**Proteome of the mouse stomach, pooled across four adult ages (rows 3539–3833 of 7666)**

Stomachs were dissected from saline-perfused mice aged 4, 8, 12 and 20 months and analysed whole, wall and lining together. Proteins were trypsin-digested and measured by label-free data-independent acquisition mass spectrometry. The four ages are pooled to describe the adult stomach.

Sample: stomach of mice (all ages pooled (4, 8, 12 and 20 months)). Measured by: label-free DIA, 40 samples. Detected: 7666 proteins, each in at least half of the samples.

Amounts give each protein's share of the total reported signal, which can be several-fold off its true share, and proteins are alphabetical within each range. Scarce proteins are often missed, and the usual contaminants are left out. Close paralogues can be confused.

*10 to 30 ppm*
Gene	Protein id	Protein name
A1bg	Q19LI2	Alpha-1B-glycoprotein
Aamp	J3QN89	Angio-associated migratory protein
Abca9	Q8K449	ATP-binding cassette sub-family A member 9
Abcb7	Q61102	Iron-sulfur clusters transporter ABCB7, mitochondrial
Abhd5	Q9DBL9	1-acylglycerol-3-phosphate O-acyltransferase ABHD5
Ace	P09470	Angiotensin-converting enzyme
Acot8	P58137	Acyl-coenzyme A thioesterase 8
Actn2	Q9JI91	Alpha-actinin-2
Akap13	E9Q394	A-kinase anchor protein 13
Alkbh3	Q8K1E6	Alpha-ketoglutarate-dependent dioxygenase alkB homolog 3
Amacr	O09174	Alpha-methylacyl-CoA racemase
Amdhd2	Q8JZV7	N-acetylglucosamine-6-phosphate deacetylase
Ampd2	Q9DBT5	AMP deaminase 2
Ano6	Q6P9J9	Anoctamin-6
Arfip2	Q8K221	Arfaptin-2
Arhgap18	Q8K0Q5	Rho GTPase-activating protein 18
Arhgef2	Q60875	Rho guanine nucleotide exchange factor 2
Arhgef5	E9Q7D5	Rho guanine nucleotide exchange factor 5
Aspscr1	Q8VBT9	Tether containing UBX domain for GLUT4
Ate1	Q9Z2A5	Arginyl-tRNA--protein transferase 1
Atg4b	Q8BGE6	Cysteine protease ATG4B
Atp6ap1	Q9R1Q9	V-type proton ATPase subunit S1
Atxn2	O70305	Ataxin-2
Azgp1	Q64726	Zinc-alpha-2-glycoprotein
B4galnt1	Q09200	Beta-1,4 N-acetylgalactosaminyltransferase 1
Bacc1	Q9DCT6	BPTF-associated chromatin complex component 1
Bag5	Q8CI32	BAG family molecular chaperone regulator 5
Bhmt	O35490	Betaine--homocysteine S-methyltransferase 1
Brap	Q99MP8	BRCA1-associated protein
C1galt1c1	Q9JMG2	C1GALT1-specific chaperone 1
Cant1	Q8VCF1	Soluble calcium-activated nucleotidase 1
Capn8	Q91VA3	Calpain-8
Capn9	Q9D805	Calpain-9
Card10	P58660	Caspase recruitment domain-containing protein 10
Carmil1	Q6EDY6	F-actin-uncapping protein LRRC16A
Cc2d1a	Q8K1A6	Coiled-coil and C2 domain-containing protein 1A
Ccdc124	Q9D8X2	Coiled-coil domain-containing protein 124
Cd163	Q2VLH6	Scavenger receptor cysteine-rich type 1 protein M130
Cdc16	Q8R349	Cell division cycle protein 16 homolog
Cebpb	P28033	CCAAT/enhancer-binding protein beta
Cela3b	Q9CQ52	Chymotrypsin-like elastase family member 3B
Cert1	Q9EQG9	Ceramide transfer protein
Cgn	P59242	Cingulin
Cmc2	Q8K199	COX assembly mitochondrial protein 2 homolog
Cog4	Q8R1U1	Conserved oligomeric Golgi complex subunit 4
Cog7	Q3UM29	Conserved oligomeric Golgi complex subunit 7
Cog8	Q9JJA2	Conserved oligomeric Golgi complex subunit 8
Commd3	Q63829	COMM domain-containing protein 3
Cpa4	Q6P8K8	Carboxypeptidase A4
Cpsf1	Q9EPU4	Cleavage and polyadenylation specificity factor subunit 1
Cpsf2	O35218	Cleavage and polyadenylation specificity factor subunit 2
Cpsf7	Q8BTV2	Cleavage and polyadenylation specificity factor subunit 7
Crabp2	P22935	Cellular retinoic acid-binding protein 2
Cst6	Q9D1B1	Cystatin E/M
Cstf1	Q99LC2	Cleavage stimulation factor subunit 1
Ctss	O70370	Cathepsin S
Cul2	Q9D4H8	Cullin-2
Cutc	Q9D8X1	Copper homeostasis protein cutC homolog
Dapk3	O54784	Death-associated protein kinase 3
Dcaf7	P61963	DDB1- and CUL4-associated factor 7
Dcakd	Q8BHC4	Dephospho-CoA kinase domain-containing protein
Dclk1	Q9JLM8	Serine/threonine-protein kinase DCLK1
Dctn6	Q9WUB4	Dynactin subunit 6
Dennd4c	A6H8H2	DENN domain-containing protein 4C
Dgat1	Q9Z2A7	Diacylglycerol O-acyltransferase 1
Dgke	Q9R1C6	Diacylglycerol kinase epsilon
Dhodh	O35435	Dihydroorotate dehydrogenase (quinone), mitochondrial
Dhx30	Q99PU8	ATP-dependent RNA helicase DHX30
Dock1	Q8BUR4	Dedicator of cytokinesis protein 1
Dtx3l	Q3UIR3	E3 ubiquitin-protein ligase DTX3L
Elac2	Q80Y81	Zinc phosphodiesterase ELAC protein 2
Emc4	Q9CZX9	ER membrane protein complex subunit 4
Emc8	O70378	ER membrane protein complex subunit 8
Enpp1	P06802	Ectonucleotide pyrophosphatase/phosphodiesterase family member 1
Enpp3	Q6DYE8	Ectonucleotide pyrophosphatase/phosphodiesterase family member 3
Ephb3	P54754	Ephrin type-B receptor 3
Eps8l1	Q8R5F8	Epidermal growth factor receptor kinase substrate 8-like protein 1
Esrp2	Q8K0G8	Epithelial splicing regulatory protein 2
Etv6	P97360	Transcription factor ETV6
Exog	Q8C163	Nuclease EXOG, mitochondrial
Exosc1	Q9DAA6	Exosome complex component CSL4
Exosc6	Q8BTW3	Exosome complex component MTR3
Fa2h	Q5MPP0	Fatty acid 2-hydroxylase
Fadd	Q61160	FAS-associated death domain protein
Fam98c	E9PYD1	Family with sequence similarity 98, member C
Fdft1	P53798	Squalene synthase
Fdx2	Q9CPW2	Ferredoxin-2, mitochondrial
Fen1	P39749	Flap endonuclease 1
Fer1l4	A3KGK3	Fer-1-like protein 4
Fmc1	Q9CR13	Protein FMC1 homolog
Fmod	P50608	Fibromodulin
Fmr1	P35922	Fragile X messenger ribonucleoprotein 1
Fundc2	Q9D6K8	FUN14 domain-containing protein 2
Fxr2	Q9WVR4	RNA-binding protein FXR2
G6pc3	Q6NSQ9	Glucose-6-phosphatase 3
Gabarap	Q9DCD6	Gamma-aminobutyric acid receptor-associated protein
Gabpa	Q00422	GA-binding protein alpha chain
Galt	Q03249	Galactose-1-phosphate uridylyltransferase
Gamt	O35969	Guanidinoacetate N-methyltransferase
Gigyf2	Q6Y7W8	GRB10-interacting GYF protein 2
Gm12888	Q3UW77	Predicted gene 12888
Gm2a	Q60648	Ganglioside GM2 activator
Gnl1	P36916	Guanine nucleotide-binding protein-like 1
Gnmt	Q9QXF8	Glycine N-methyltransferase
Gpam	Q61586	Glycerol-3-phosphate acyltransferase 1, mitochondrial
Gpm6b	P35803	Neuronal membrane glycoprotein M6-b
Gprc5a	Q8BHL4	Retinoic acid-induced protein 3
Grk2	Q99MK8	Beta-adrenergic receptor kinase 1
Gsk3a	Q2NL51	Glycogen synthase kinase-3 alpha
Gucy1a1	Q9ERL9	Guanylate cyclase soluble subunit alpha-1
Guf1	Q8C3X4	Translation factor Guf1, mitochondrial
Hddc2	Q3SXD3	5'-deoxynucleotidase HDDC2
Hdgfl2	Q3UMU9	Hepatoma-derived growth factor-related protein 2
Hdhd3	Q9CYW4	Haloacid dehalogenase-like hydrolase domain-containing protein 3
Heatr5b	Q8C547	HEAT repeat-containing protein 5B
Hectd1	Q69ZR2	E3 ubiquitin-protein ligase HECTD1
Hmcn1	D3YXG0	Hemicentin-1
Hp	Q61646	Haptoglobin
Hs1bp3	Q3TC93	HCLS1-binding protein 3
Hspa13	Q8BM72	Heat shock 70 kDa protein 13
Hspa14	Q99M31	Heat shock 70 kDa protein 14
Htatsf1	Q8BGC0	17S U2 SnRNP complex component HTATSF1
Igkv12-44	A0A140T8M2	Immunoglobulin kappa variable 12-44
Iglv1	A0A075B663	Immunoglobulin lambda variable 1
Ilkap	Q8R0F6	Integrin-linked kinase-associated serine/threonine phosphatase 2C
Ireb2	Q811J3	Iron-responsive element-binding protein 2
Isoc2b	Q9DCC7	Isochorismatase domain-containing protein 2B
Itih4	A6X935	Inter alpha-trypsin inhibitor, heavy chain 4
Itsn1	Q9Z0R4	Intersectin-1
Jak1	P52332	Tyrosine-protein kinase JAK1
Jtb	O88824	Protein JTB
Kif21a	Q9QXL2	Kinesin-like protein KIF21A
Larp4b	Q6A0A2	La-related protein 4B
Lnpk	Q7TQ95	Endoplasmic reticulum junction formation protein lunapark
Lrrc57	Q9D1G5	Leucine-rich repeat-containing protein 57
Lsp1	P19973	Lymphocyte-specific protein 1
Map1s	Q8C052	Microtubule-associated protein 1S
Map7	O88735	Ensconsin
Map7d1	A2AJI0	MAP7 domain-containing protein 1
Mbnl3/Mbnl1	Q8R003	Muscleblind-like protein 3
Mbp	P04370	Myelin basic protein
Mcm3	P25206	DNA replication licensing factor MCM3
Mcm4	P49717	DNA replication licensing factor MCM4
Mcm6	P97311	DNA replication licensing factor MCM6
Mgp	P19788	Matrix Gla protein
Mink1	Q9JM52	Misshapen-like kinase 1
Mlf2	Q99KX1	Myeloid leukemia factor 2
Mlkl	Q9D2Y4	Mixed lineage kinase domain-like protein
Mlph	Q91V27	Melanophilin
Mrpl19	Q9D338	Large ribosomal subunit protein bL19m
Mrpl2	Q9D773	Large ribosomal subunit protein uL2m
Mrpl22	Q8BU88	Large ribosomal subunit protein uL22m
Mrpl45	Q9D0Q7	Large ribosomal subunit protein mL45
Mrpl46	Q9EQI8	Large ribosomal subunit protein mL46
Mrpl49	Q9CQ40	Large ribosomal subunit protein mL49
Mrps15	Q9DC71	Small ribosomal subunit protein uS15m
Mrps30	Q9D0G0	Large ribosomal subunit protein mL65
Mrto4	Q9D0I8	mRNA turnover protein 4 homolog
Msh2	P43247	DNA mismatch repair protein Msh2
Mtor	Q9JLN9	Serine/threonine-protein kinase mTOR
Mvd	Q99JF5	Diphosphomevalonate decarboxylase
Naa40	Q8VE10	N-alpha-acetyltransferase 40
Naaa	Q9D7V9	N-acylethanolamine-hydrolyzing acid amidase
Nat10	Q8K224	RNA cytidine acetyltransferase
Nat8f1	E9PUL7	N-acetyltransferase 8 (GCN5-related) family member 1
Nbeal2	Q6ZQA0	Neurobeachin-like protein 2
Ndufaf3	Q9JKL4	NADH dehydrogenase [ubiquinone] 1 alpha subcomplex assembly factor 3
Ndufaf4	Q9D1H6	NADH dehydrogenase [ubiquinone] 1 alpha subcomplex assembly factor 4
Nek9	Q8K1R7	Serine/threonine-protein kinase Nek9
Nelfb	Q8C4Y3	Negative elongation factor B
Nexn	Q7TPW1	Nexilin
Nfia	Q02780	Nuclear factor 1 A-type
Nhlrc3	Q8CCH2	NHL repeat-containing protein 3
Nr2f2	P43135	COUP transcription factor 2
Nr3c1	P06537	Glucocorticoid receptor
Nt5dc3	Q3UHB1	5'-nucleotidase domain-containing protein 3
Nup133	Q8R0G9	Nuclear pore complex protein Nup133
Nup58	Q8R332	Nucleoporin p58/p45
Nup88	Q8CEC0	Nuclear pore complex protein Nup88
Oga	Q9EQQ9	Protein O-GlcNAcase
Osbpl5	Q9ER64	Oxysterol-binding protein-related protein 5
Osbpl8	B9EJ86	Oxysterol-binding protein-related protein 8
P01647	P01647	Ig kappa chain V-V region HP 124E1
P2rx4	Q9JJX6	P2X purinoceptor 4
Pank4	Q80YV4	4'-phosphopantetheine phosphatase
Papola	Q61183	Poly(A) polymerase alpha
Parn	Q8VDG3	Poly(A)-specific ribonuclease PARN
Parp3	Q3ULW8	Protein mono-ADP-ribosyltransferase PARP3
Parp4	E9PYK3	Protein mono-ADP-ribosyltransferase PARP4
Pbdc1	Q9D0B6	Protein PBDC1
Pbld1	Q9DCG6	Phenazine biosynthesis-like domain-containing protein 1
Pde6d	O55057	Retinal rod rhodopsin-sensitive cGMP 3',5'-cyclic phosphodiesterase subunit delta
Pkn1	P70268	Serine/threonine-protein kinase N1
Plcg2	Q8CIH5	1-phosphatidylinositol 4,5-bisphosphate phosphodiesterase gamma-2
Pms1	Q8K119	PMS1 homolog 1, mismatch repair system component
Pofut1	Q91ZW2	GDP-fucose protein O-fucosyltransferase 1
Poglut1	Q8BYB9	Protein O-glucosyltransferase 1
Poglut3	G5E897	Protein O-glucosyltransferase 3
Polr2e	Q80UW8	DNA-directed RNA polymerases I, II, and III subunit RPABC1
Ppcs	Q8VDG5	Phosphopantothenate--cysteine ligase
Ppig	A2AR02	Peptidyl-prolyl cis-trans isomerase G
Ppox	P51175	Protoporphyrinogen oxidase
Ppp1r11	Q8K1L5	E3 ubiquitin-protein ligase PPP1R11
Ppp1r14b	Q62084	Protein phosphatase 1 regulatory subunit 14B
Ppp6r1	Q7TSI3	Serine/threonine-protein phosphatase 6 regulatory subunit 1
Pptc7	Q6NVE9	Protein phosphatase PTC7 homolog
Prkd2	Q8BZ03	Serine/threonine-protein kinase D2
Prodh	Q9WU79	Proline dehydrogenase 1, mitochondrial
Prpf38b	Q80SY5	Pre-mRNA-splicing factor 38B
Prrc2a	Q7TSC1	Protein PRRC2A
Psmf1	Q8BHL8	Proteasome inhibitor PI31 subunit
Psmg1	Q9JK23	Proteasome assembly chaperone 1
Ptdss1	Q99LH2	Phosphatidylserine synthase 1
Qki	Q9QYS9	KH domain-containing RNA-binding protein QKI
Qrsl1	Q9CZN8	Glutamyl-tRNA(Gln) amidotransferase subunit A, mitochondrial
Rab11fip1	Q9D620	Rab11 family-interacting protein 1
Rab3c	P62823	Ras-related protein Rab-3C
Rab3gap2	Q8BMG7	Rab3 GTPase-activating protein non-catalytic subunit
Rab9a	Q9R0M6	Ras-related protein Rab-9A
Rad23a	P54726	UV excision repair protein RAD23 homolog A
Rap1gap	A2ALS5	Rap1 GTPase-activating protein 1
Rb1cc1	Q9ESK9	RB1-inducible coiled-coil protein 1
Rbm22	Q8BHS3	Pre-mRNA-splicing factor RBM22
Rbm7	Q9CQT2	RNA-binding protein 7
Rbms1	Q91W59	RNA-binding motif, single-stranded-interacting protein 1
Rdh12	Q8BYK4	Retinol dehydrogenase 12
Reg1	P43137	Lithostathine-1
Rigi	Q6Q899	Antiviral innate immune response receptor RIG-I
Rimoc1	Q8BR90	RAB7A-interacting MON1-CCZ1 complex subunit 1
Rmdn3	Q3UJU9	Regulator of microtubule dynamics protein 3
Rpa2	Q62193	Replication protein A 32 kDa subunit
Sat2	Q6P8J2	Thialysine N-epsilon-acetyltransferase
Sbno1	Q689Z5	Protein strawberry notch homolog 1
Scgb1a1	Q06318	Uteroglobin
Scpep1	Q920A5	Retinoid-inducible serine carboxypeptidase
Scrn2	Q8VCA8	Secernin-2
Sdf4	Q61112	45 kDa calcium-binding protein
Seh1l	Q8R2U0	Nucleoporin SEH1
Selenos	Q9BCZ4	Selenoprotein S
Serpinb2	P12388	Plasminogen activator inhibitor 2, macrophage
Sf3b5	Q923D4	Splicing factor 3B subunit 5
Sh3pxd2b	A2AAY5	SH3 and PX domain-containing protein 2B
Sigmar1	O55242	Sigma non-opioid intracellular receptor 1
Slc25a16	Q8C0K5	Solute carrier family 25 member 16
Slc25a46	Q9CQS4	Mitochondrial outer membrane protein SLC25A46
Slc27a1	Q60714	Long-chain fatty acid transport protein 1
Slc27a2	O35488	Long-chain fatty acid transport protein 2
Smtn	D3YVS1	Smoothelin
Snap25	P60879	Synaptosomal-associated protein 25
Snw1	Q9CSN1	SNW domain-containing protein 1
Snx24	Q9CRB0	Sorting nexin-24
Snx27	Q3UHD6	Sorting nexin-27
Soat1	Q61263	Sterol O-acyltransferase 1
Spryd4	Q91WK1	SPRY domain-containing protein 4
Spryd7	Q3TFQ1	SPRY domain-containing protein 7
Sqstm1	Q64337	Sequestosome-1
Sra1	Q80VJ2	Steroid receptor RNA activator 1
Ssh3	Q8K330	Protein phosphatase Slingshot homolog 3
Stam2	O88811	Signal transducing adapter molecule 2
Stat5b	P42232	Signal transducer and activator of transcription 5B
Sun1	Q9D666	SUN domain-containing protein 1
Swap70	Q6A028	Switch-associated protein 70
Syn2	Q64332	Synapsin-2
Szrd1	Q6NXN1	SUZ RNA-binding domain-containing
Tab1	Q8CF89	TGF-beta-activated kinase 1 and MAP3K7-binding protein 1
Tatdn1	Q6P8M1	Deoxyribonuclease TATDN1
Tbc1d10a	P58802	TBC1 domain family member 10A
Tbc1d22a	Q8R5A6	TBC1 domain family member 22A
Tbcc	Q8VCN9	Tubulin-specific chaperone C
Teddm3	Q9CQH1	Transmembrane epididymal family member 3
Timmdc1	Q8BUY5	Complex I assembly factor TIMMDC1, mitochondrial
Tm9sf1	Q9DBU0	Transmembrane 9 superfamily member 1
Tmem41b	Q8K1A5	Transmembrane protein 41B
Tmem65	Q4VAE3	Transmembrane protein 65
Tmtc3	Q8BRH0	Protein O-mannosyl-transferase TMTC3
Tom1l1	Q923U0	TOM1-like protein 1
Trappc6b	Q9D289	Trafficking protein particle complex subunit 6B
Trim32	Q8CH72	E3 ubiquitin-protein ligase TRIM32
Ttc1	Q91Z38	Tetratricopeptide repeat protein 1
Ttc39a	A2ACP1	Tetratricopeptide repeat protein 39A
Tvp23b	Q9D8T4	Golgi apparatus membrane protein TVP23 homolog B
Ube2o	Q6ZPJ3	(E3-independent) E2 ubiquitin-conjugating enzyme UBE2O
Ubfd1	Q78JW9	Ubiquitin domain-containing protein UBFD1
Vamp2	P63044	Vesicle-associated membrane protein 2
Vamp7	P70280	Vesicle-associated membrane protein 7
Vps25	Q9CQ80	Vacuolar protein-sorting-associated protein 25
Vti1a	O89116	Vesicle transport through interaction with t-SNAREs homolog 1A
Washc5	Q8C2E7	WASH complex subunit 5
Xpo4	Q9ESJ0	Exportin-4
Xylb	Q3TNA1	Xylulose kinase
Zfr	O88532	Zinc finger RNA-binding protein
Zpr1	Q62384	Zinc finger protein ZPR1
Zranb2	Q9R020	Zinc finger Ran-binding domain-containing protein 2
Zw10	O54692	Centromere/kinetochore protein zw10 homolog
Zzef1	Q5SSH7	Zinc finger ZZ-type and EF-hand domain-containing protein 1